pdxY (Pyridoxal kinase PdxY) in Pseudomonas aeruginosa

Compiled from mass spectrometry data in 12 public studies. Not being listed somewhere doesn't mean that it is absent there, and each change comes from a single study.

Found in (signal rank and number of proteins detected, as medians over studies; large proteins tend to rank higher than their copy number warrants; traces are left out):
* pellicle biofilm  rank 510 of 1800 (1 study)
* cultured cells (Pseudomonas aeruginosa with Pseudomonas phage phiKZ)  rank 1500 of 3300 (1 study)
* cultured cells  rank 1500 of 3100 (10 studies, middle half 1300 to 1800)
* cultured cells (Pseudomonas aeruginosa with Pseudomonas phage WCHPA-P1)  rank 2300 of 3400 (1 study)

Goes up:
* 24 h carbon starvation (after nitrogen starvation) vs 48 h nitrogen starvation [Pseudomonas aeruginosa UCBPP-PA14 cells in MOPS minimal medium]: 1.7x (n=4)
* nutrient-replete growth vs 48 h nitrogen starvation [Pseudomonas aeruginosa UCBPP-PA14 cells in MOPS minimal medium]: 2.8x (n=4)

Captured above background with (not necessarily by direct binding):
* DXPS-ABP 1 adduct pull-down vs biotin control [pull-downs from Pseudomonas aeruginosa PAO1 lysate with immobilized DXPS-ABP 1 adducts]: 2.4x (n=3, technical repeats)